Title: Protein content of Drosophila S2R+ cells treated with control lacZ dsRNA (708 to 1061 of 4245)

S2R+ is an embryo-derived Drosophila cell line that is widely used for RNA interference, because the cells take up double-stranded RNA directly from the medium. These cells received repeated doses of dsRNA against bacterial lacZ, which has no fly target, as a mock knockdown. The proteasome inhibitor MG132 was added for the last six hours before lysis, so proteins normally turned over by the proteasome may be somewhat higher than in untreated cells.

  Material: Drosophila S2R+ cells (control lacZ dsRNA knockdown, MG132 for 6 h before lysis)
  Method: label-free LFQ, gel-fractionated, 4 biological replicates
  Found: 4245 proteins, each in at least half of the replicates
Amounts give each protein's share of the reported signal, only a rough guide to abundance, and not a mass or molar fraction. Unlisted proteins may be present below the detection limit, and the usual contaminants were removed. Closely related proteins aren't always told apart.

FI18122p1 (Snx1): 0.029%; Kinesin light chain (Klc): 0.029%; Small ribosomal subunit protein uS12 (RpS23): 0.029%; Small ribosomal subunit protein eS25 (RpS25): 0.029%; Histone deacetylase HDAC1 (HDAC1): 0.029%; DnaJ homolog shv (shv): 0.029%; Regulator of nonsense transcripts 1 homolog (Upf1): 0.029%; Carnitine palmitoyltransferase 2 (CPT2): 0.029%; Tumor suppressor protein 101 (TSG101): 0.029%; CG3609, isoform A (CG3609): 0.029%; H/ACA ribonucleoprotein complex subunit 4 (Nop60B): 0.028%; Glutathione S transferase E2 (GstE2): 0.028%; RNA helicase aquarius (CG31368): 0.028%; Activity-regulated cytoskeleton associated protein 1 (Arc1): 0.028%; Probable protein phosphatase CG10417 (CG10417): 0.028%; Receptor protein-tyrosine kinase (Pvr): 0.028%; Polybromo (polybromo): 0.028%; Nicalin (CG4972-RA): 0.028%; Methylthioribose-1-phosphate isomerase (CG11334): 0.028%; LD33695p (pins): 0.028%; CG1640, isoform A (CG1640): 0.028%.
Persulfide dioxygenase ETHE1, mitochondrial (CG30022;CG30023): 0.028%; Ubiquitin-conjugating enzyme E2-18 kDa (Ubc10): 0.028%; V-type proton ATPase subunit S1 (VhaAC45): 0.028%; Proteasome subunit beta type-3 (Prosbeta3): 0.028%; Kinesin-like protein Klp10A (Klp10A): 0.028%; CG7546, isoform B (CG7546): 0.028%; Aldehyde dehydrogenase (Aldh-III): 0.028%; LD12946p (MSBP): 0.027%; Serine/threonine-protein kinase mTor (mTor): 0.027%; Gp150, isoform E (Gp150): 0.027%; Mitogen-activated protein kinase ERK-A (rl): 0.027%; Synaptobrevin (Syb): 0.027%; Actin related complex p41 subunit (Arpc1): 0.027%; Myosin heavy chain 95F (jar): 0.027%; FI03324p (Dmel\CG4752): 0.027%; Glutathione S transferase O3 (GstO3): 0.027%; CG2004, isoform A (CG2004): 0.027%; Nuclear migration protein nudC (nudC): 0.027%; Flotillin-2 (Flo2): 0.027%; DNA repair protein Rad23 (Rad23): 0.027%; BIR repeat containing ubiquitin-conjugating enzyme, isoform C (Bruce): 0.027%.
DENN domain-containing protein Crag (Crag): 0.027%; Brahma associated protein 55kD (Bap55): 0.027%; Nuclear pore complex protein Nup214 (Nup214): 0.027%; Glutaminase, isoform A (nemy): 0.027%; UTP--glucose-1-phosphate uridylyltransferase (Ugp): 0.027%; Phosphate carrier protein, mitochondrial (Mpcp2): 0.027%; Superoxide dismutase (Ccs): 0.027%; Transforming acidic coiled-coil protein, isoform J (tacc): 0.026%; Jak pathway signal transduction adaptor molecule (Stam): 0.026%; Cortactin, isoform A (Cortactin): 0.026%; COP9 signalosome complex subunit 4 (CSN4): 0.026%; RRP12-like protein (CG2691): 0.026%; Oligosaccharyl transferase 3 (OstStt3): 0.026%; DEAD-box helicase Dbp80 (Dbp80): 0.026%; Glutathione S transferase T2 (GstT2): 0.026%; O-GlcNAcase (Oga): 0.026%; Dihydropteridine reductase (Dhpr): 0.026%; DNA replication-related element factor, isoform A (Dref): 0.026%; Nucleobindin 1 (NUCB1): 0.026%; Luciferin 4-monooxygenase (Dmel\CG6178): 0.026%; CG1910, isoform A (CG1910): 0.026%.
Nucleolar protein 58 (nop5): 0.026%; Thioredoxin-2 (Trx2): 0.026%; Acyl-CoA synthetase long-chain, isoform C (Acsl): 0.026%; DNA polymerase alpha catalytic subunit (PolA1): 0.026%; Metastasis associated 1-like, isoform B (MTA1-like): 0.026%; Ectopic P granules protein 5 homolog (Epg5): 0.026%; Elongator complex protein 1 (Elp1): 0.026%; Glutathione synthetase (GS): 0.026%; Nipped-B protein (Nipped-B): 0.026%; DNA-directed RNA polymerase I subunit RPA2 (Polr1B): 0.025%; NADPH--cytochrome P450 reductase (Cpr): 0.025%; Serine/threonine protein phosphatase 2A regulatory subunit (wdb): 0.025%; GH07711p (sds22): 0.025%; Guanine deaminase (DhpD): 0.025%; Aconitate hydratase (Irp-1B): 0.025%; Glucosidase 1, isoform B (GCS1): 0.025%; Protein SEC13 homolog (Sec13): 0.025%; Zinc finger FYVE domain-containing protein (Sara): 0.025%; Vacuolar protein sorting-associated protein 28 homolog (Vps28): 0.025%; Alphabet, isoform A (alph): 0.025%; Farnesyl transferase alpha, isoform A (Fnta): 0.025%.
Calcium-transporting ATPase (PMCA): 0.025%; Rho GTPase-activating protein 92B (RhoGAP92B): 0.025%; CG2065, isoform A (CG2065): 0.025%; Barrier-to-autointegration factor (baf): 0.025%; Poly(A) polymerase (hrg): 0.025%; Guanine nucleotide-binding protein subunit beta-1 (Gbeta13F): 0.025%; CG9331, isoform B (CG9331): 0.025%; Ran-binding proteins 9/10 homolog (RanBPM): 0.025%; Tubulin-specific chaperone A (Tbca): 0.025%; Protein lap4 (scrib): 0.025%; CG1582, isoform A (CG1582): 0.025%; Putative hydroxypyruvate isomerase (Gip): 0.025%; Serine protease K12H4.7 (Dmel\CG9953): 0.025%; Probable cytochrome P450 6d4 (Cyp6d4): 0.025%; Vacuolar protein sorting-associated protein 35 (Vps35): 0.025%; nucleoside diphosphate phosphatase (NTPase): 0.025%; Large ribosomal subunit protein eL34 (RpL34b): 0.025%; Otefin (Ote): 0.025%; ATP synthase subunit gamma, mitochondrial (ATPsyngamma): 0.024%; Bifunctional methylenetetrahydrofolate dehydrogenase/cyclohydrolase, mitochondrial (Nmdmc): 0.024%; Proteasomal ubiquitin receptor ADRM1 homolog (Rpn13): 0.024%.
carnitine O-palmitoyltransferase (whd): 0.024%; Sulfurtransferase (CG12279): 0.024%; Probable aminoacyl tRNA synthase complex-interacting multifunctional protein 2 (AIMP2): 0.024%; Transmembrane emp24 domain-containing protein bai (bai): 0.024%; Peptide-N(4)-(N-acetyl-beta-glucosaminyl)asparagine amidase (Pngl): 0.024%; Dis3 like 3'-5' exoribonuclease 2, isoform A (Dis3l2): 0.024%; MEP-1, isoform A (MEP-1): 0.024%; CG5168, isoform A (CG5168): 0.024%; Hepatocyte growth factor-regulated tyrosine kinase substrate (Hrs): 0.024%; Carboxylic ester hydrolase (alpha-Est7): 0.024%; Deoxyuridine 5'-triphosphate nucleotidohydrolase (dUTPase): 0.024%; Serine/threonine-protein kinase polo (polo): 0.024%; Methionine aminopeptidase 2 (und): 0.024%; GrpE protein homolog, mitochondrial (Roe1): 0.024%; RH02809p (stai): 0.024%; Actin-related protein 2 (Arp2): 0.024%; Trio, isoform A (trio): 0.023%; Transcriptional regulator ATRX homolog (XNP): 0.023%; Laminin subunit alpha (LanA): 0.023%; Pyruvate dehydrogenase E1 component subunit alpha (l(1)G0334): 0.023%; Acetyl-CoA acetyltransferase 2 (Acat2): 0.023%.
Sterile20-like kinase, isoform F (slik): 0.023%; Small ribosomal subunit protein eS12 (RpS12): 0.023%; Large ribosomal subunit protein eL32 (RpL32): 0.023%; Phospholipid-transporting ATPase (CG6263): 0.023%; GEO07753p1 (Dmel\CG11151): 0.023%; S-formylglutathione hydrolase (CG4390): 0.023%; tRNA (32-2'-O)-methyltransferase regulator THADA (THADA): 0.023%; NAD(+) hydrolase sarm1 (Sarm): 0.023%; Signal recognition particle subunit SRP68 (Srp68): 0.023%; Thymidylate synthase (Ts): 0.023%; Restin homolog (CLIP-190): 0.023%; Without children, isoform D (woc): 0.023%; Elongation factor 1-alpha 2 (eEF1alpha2): 0.023%; Probable DNA mismatch repair protein Msh6 (Msh6): 0.023%; AT13091p (rngo): 0.023%; Protein odr-4 homolog (CG10616): 0.023%; CG3077, isoform B (CG3077): 0.023%; RH49330p (Sccpdh2): 0.023%; CG5028, isoform A (CG5028-RC): 0.023%; Replication factor C subunit 1 (Gnf1): 0.023%; Proline dehydrogenase 1, mitochondrial (slgA): 0.023%.
Actin-related protein 2/3 complex subunit 4 (Arpc4): 0.023%; Toutatis, isoform E (tou): 0.023%; V-type proton ATPase subunit H (VhaSFD): 0.023%; CDGSH iron-sulfur domain protein (Cisd): 0.023%; DnaJ protein homolog 1 (DnaJ-1): 0.022%; Desaturase 1, isoform A (Desat1): 0.022%; PI-3 kinase (Pi3K92E): 0.022%; MIP08680p (vib): 0.022%; Nucleotide exchange factor Sil1 (Sil1): 0.022%; Phagocyte signaling-impaired protein (psidin): 0.022%; Myb-binding protein 1A (Mybbp1A): 0.022%; Actin-related protein 2/3 complex subunit 2 (Arpc2): 0.022%; FACT complex subunit Ssrp1 (Ssrp): 0.022%; LD24793p (Ref1): 0.022%; LD29322p (Dmel\CG8507): 0.022%; Queuosine 5'-phosphate N-glycosylase/hydrolase (Dmel\CG9752): 0.022%; Eukaryotic translation initiation factor 2-alpha kinase (PEK): 0.022%; Glycerol-3-phosphate dehydrogenase (Gpo-1): 0.022%; Protein kinase shaggy (sgg): 0.022%; 3-dehydrosphinganine reductase (Kdsr): 0.022%; Proteasome inhibitor PI31 subunit (PI31): 0.022%.
Unconventional myosin ID (Myo31DF): 0.022%; Protein slender lobes (sle): 0.022%; Splicing factor U2AF 50 kDa subunit (U2af50): 0.022%; Peptidase M3A/M3B catalytic domain-containing protein (Mipep): 0.022%; Cap-specific mRNA (nucleoside-2'-O-)-methyltransferase 1 (Cmtr1): 0.022%; Prohibitin 2, isoform E (Phb2): 0.022%; RNA-binding protein 1 (Rbp1): 0.022%; AT27789p (glo): 0.022%; Formin-like protein (Frl): 0.022%; CG6439, isoform A (CG6439): 0.022%; Myopic (mop): 0.022%; LD01937p (Dmel\CG12567): 0.021%; LD34211p (Ykt6): 0.021%; Rho GTPase activating protein at 18B, isoform C (RhoGAP18B): 0.021%; RE14391p (Sec63): 0.021%; Gryzun (gry): 0.021%; Ras-related protein Rab6 (Rab6): 0.021%; Argonaute-1, isoform A (AGO1): 0.021%; Molybdenum cofactor synthesis protein cinnamon (cin): 0.021%; Krueppel homolog 2 (Kr-h2): 0.021%; Nucleosome-remodeling factor subunit NURF301 (E(bx)): 0.021%.
Sterol carrier protein 2 (ScpX): 0.021%; 40S ribosomal protein S27 (RpS27): 0.021%; FI18195p1 (l(3)76BDm): 0.021%; CG6701, isoform B (CG6701): 0.021%; Annexin B11 (AnxB11): 0.021%; ADP-ribosylarginine hydrolase CG2909 (CG2909): 0.021%; Cullin 4, isoform A (Cul4): 0.021%; No circadian temperature entrainment, isoform D (nocte): 0.021%; Probable 6-phosphogluconolactonase (Pgls): 0.021%; Uridine 5'-monophosphate synthase (r-l): 0.021%; Heterogeneous nuclear ribonucleoprotein K, isoform A (bl): 0.021%; ATP-binding cassette sub-family F member 3 (Dmel\CG9330): 0.021%; Putative peptidyl-prolyl cis-trans isomerase dodo (dod): 0.021%; Charged multivesicular body protein 5 (Vps60): 0.021%; RNA polymerase II transcriptional coactivator (Ssb-c31a): 0.021%; Palmitoyl-protein thioesterase 1 (Ppt1): 0.021%; Small ribosomal subunit protein uS17 (RpS11): 0.021%; C-terminal-binding protein (CtBP): 0.021%; Nuclear pore complex protein Nup93-1 (Nup93-1): 0.02%; Succinate-semialdehyde dehydrogenase (Ssadh): 0.02%; Small ribosomal subunit protein uS14 (RpS29): 0.02%.
Vacuolar protein sorting-associated protein 26 (Vps26): 0.02%; CG5482, isoform A (CG5482): 0.02%; LD07162p (vig): 0.02%; Rho guanine nucleotide exchange factor 2, isoform G (RhoGEF2): 0.02%; Eukaryotic translation initiation factor 3 subunit G-1 (eIF3g1): 0.02%; Ubiquitin-like modifier-activating enzyme 5 (Uba5): 0.02%; Complex I assembly factor Egm, mitochondrial (Egm): 0.02%; Phenylalanine--tRNA ligase alpha subunit (alpha-PheRS): 0.02%; FAM172 family protein homolog CG10038 (CG10038): 0.02%; Paxillin, isoform B (Pax): 0.02%; CG8839, isoform A (CG8839): 0.02%; Stress-activated protein kinase JNK (bsk): 0.02%; Eukaryotic translation initiation factor 2D (ligatin): 0.02%; Uncharacterized protein (Dmel\CG4554): 0.02%; Importin subunit alpha (Kap-alpha3): 0.02%; Lysine-specific demethylase 5 (Kdm5): 0.02%; Probable alpha-aspartyl dipeptidase (CG2200): 0.02%; Adaptor protein complex 2, mu subunit, isoform A (AP-2mu): 0.02%; GEO07453p1 (RpL26): 0.02%; IGF-II mRNA-binding protein (Imp): 0.02%; DSec61alpha (Sec61alpha): 0.02%.
DNA-directed RNA polymerase II subunit RPB1 (Polr2A): 0.02%; Arginine kinase 1 (Argk1): 0.02%; leucine--tRNA ligase (LeuRS-m): 0.02%; Flotillin-1 (Flo1): 0.02%; CG1532, isoform A (CG1532): 0.02%; Epoxide hydrolase (Jheh2): 0.02%; Electron transfer flavoprotein-ubiquinone oxidoreductase, mitochondrial (Etf-QO): 0.02%; Sodium/potassium-transporting ATPase subunit beta-1 (nrv1): 0.02%; RNA-binding protein spenito (nito): 0.02%; Dynactin subunit 2 (DCTN2-p50): 0.019%; Nucleolar protein 56 (Nop56): 0.019%; LD38689p (TTLL12): 0.019%; Protein CDV3 homolog (CG3760): 0.019%; Succinyl-CoA:3-ketoacid-coenzyme A transferase, mitochondrial (Scot): 0.019%; SD07518p (Spp): 0.019%; Ribosome assembly protein 1 (CG33158): 0.019%; Nuclear pore complex protein Nup153 (Nup153): 0.019%; CG2747, isoform D (CG2747): 0.019%; ATP-dependent (S)-NAD(P)H-hydrate dehydratase (Naxd): 0.019%; Haloacid dehalogenase-like hydrolase domain-containing protein 2 (15010468): 0.019%; Cathepsin F (CtsF): 0.019%.
Sex-regulated protein janus-A (janA): 0.019%; EIF2B-epsilon protein (eIF2B-epsilon): 0.019%; Nuclear cap-binding protein subunit 1 (Cbp80): 0.019%; GH23568p (parvin): 0.019%; Peroxiredoxin 6005 (Prx6005): 0.019%; Condensin complex subunit 1 (Cap-D2): 0.019%; Structural maintenance of chromosomes protein (glu): 0.019%; Elongator complex protein 5 (Elp5): 0.019%; Cullin 2, isoform A (Cul2): 0.019%; Serine/threonine-protein phosphatase 4 regulatory subunit 3 (flfl): 0.019%; Rough deal (rod): 0.019%; CG9281, isoform B (CG9281): 0.019%; LP21121p (dmCG15098): 0.019%; LDLR chaperone boca (boca): 0.019%; Charged multivesicular body protein 4 (shrb): 0.019%; CG2493, isoform A (CG2493): 0.019%; Cell division cycle 5 ortholog, isoform A (Cdc5): 0.019%; Protein misato (mst): 0.019%; Atlastin (atl): 0.019%; ATP-dependent 6-phosphofructokinase (Pfk): 0.019%; Proteasome subunit beta type (Prosbeta2): 0.019%.
RH59310p (spidey): 0.019%; Cleavage and polyadenylation specificity factor subunit 1 (Cpsf160): 0.019%; Sphingosine-1-phosphate lyase (Sply): 0.019%; CHK kinase-like domain-containing protein (CG31098): 0.019%; 39 kDa FK506-binding nuclear protein (Fkbp39): 0.019%; Ornithine aminotransferase, mitochondrial (Oat): 0.018%; LD02709p (Map60): 0.018%; Eukaryotic initiation factor 4B (eIF-4B): 0.018%; Ensconsin, isoform E (ens): 0.018%; Serine/threonine-protein kinase CG17528 (CG17528): 0.018%; RNA cytidine acetyltransferase (l(1)G0020): 0.018%; GEO07746p1 (Pfdn1): 0.018%; Calpain-B (CalpB): 0.018%; ATP synthase subunit O, mitochondrial (ATPsynO): 0.018%; Amun, isoform A (Amun): 0.018%; RNA-binding protein Unr (Unr): 0.018%; Nuclear pore complex protein Nup75 (Nup75): 0.018%; Prefoldin subunit 3 (mgr): 0.018%; Profilin (chic): 0.018%; Calmodulin (Cam): 0.018%; Signal transducer and transcription activator (Stat92E): 0.018%.
Nucleoporin 43kD (Nup43): 0.018%; Ubiquitin thioesterase otubain-like (CG4968): 0.018%; LD11307p (Dmel\CG8545): 0.018%; Proteasome assembly chaperone 2 (Dmel\CG12321): 0.018%; GH11935p (Ostgamma): 0.018%; SD03870p (Dmel\CG10376): 0.018%; Glutathione S transferase E7 (GstE7): 0.018%; LD38433p (Dmel\CG5112): 0.018%; Protein SET (Set): 0.018%; Ribulose-phosphate 3-epimerase (CG1364): 0.018%; FI04457p (GCC185): 0.018%; Probable prefoldin subunit 5 (Pfdn5): 0.018%; GH03305p (Phgdh): 0.018%; Glutamate--cysteine ligase (Gclc): 0.018%; Structural maintenance of chromosomes protein (Cap): 0.018%; LD23875p (Dmel\CG10565): 0.018%; Protein arginine N-methyltransferase 5 (csul): 0.018%; Clot protein (cl): 0.018%; Ras-related protein Rab7 (Rab7): 0.018%; Enolase-phosphatase E1 (Enoph): 0.018%; Translocon-associated protein subunit alpha (l(1)G0320): 0.018%.
Protein bicaudal D (BicD): 0.018%; G protein alpha q subunit (Galphaq): 0.018%; Inositol hexakisphosphate and diphosphoinositol-pentakisphosphate kinase (l(1)G0196): 0.018%; Ced-12 (Ced-12): 0.018%; RNA helicase (DmRH5): 0.017%; CG1600-PA (Drat): 0.017%; CG5787, isoform A (CG5787): 0.017%; Probable cytochrome P450 6a20 (Cyp6a20): 0.017%; Rox8, isoform B (Rox8): 0.017%; Probable small nuclear ribonucleoprotein Sm D1 (SmD1): 0.017%; Vacuolar protein sorting-associated protein 29 (Vps29): 0.017%; Cytochrome c-2 (Cyt-c-p): 0.017%; Large ribosomal subunit protein eL15 (RpL15): 0.017%; Methionine aminopeptidase 1 (CG13630): 0.017%; Ras-like GTP-binding protein Rho1 (Rho1): 0.017%; RNA helicase (Dmel\CG7878): 0.017%; COP9 signalosome complex subunit 2 (alien): 0.017%; Zinc finger protein swm (swm): 0.017%; GDI interacting protein 3, isoform B (Gint3): 0.017%; Eukaryotic translation initiation factor 5A (eEF5): 0.017%; Mediator of RNA polymerase II transcription subunit 14 (MED14): 0.017%.
Large ribosomal subunit protein eL38 (RpL38): 0.017%; Acyl carrier protein, mitochondrial (ND-ACP): 0.017%; Protein Pixie (pix): 0.017%; Replication factor C subunit 3 (RfC3): 0.017%; DNA-directed RNA polymerase II subunit RPB2 (Polr2B): 0.017%; Trithorax group protein osa (osa): 0.017%; Sorting nexin (SH3PX1): 0.017%; Glutathione S transferase E9 (GstE9): 0.017%; LIM and SH3 domain protein Lasp (Lasp): 0.017%; Peptidyl-prolyl cis-trans isomerase (CG14715): 0.017%; NFU1 iron-sulfur cluster scaffold homolog, mitochondrial (CG32500): 0.017%; Kinesin heavy chain 73, isoform C (A4UZI0): 0.017%; CG3689, isoform C (CG3689): 0.017%; RNA-binding protein lark (lark): 0.017%; Golgi matrix protein 130 kD ortholog (GM130): 0.017%; Autophagy-related 2, isoform A (Atg2): 0.017%; Eukaryotic peptide chain release factor subunit 1 (eRF1): 0.017%; Transcription termination factor 2 (lds): 0.017%.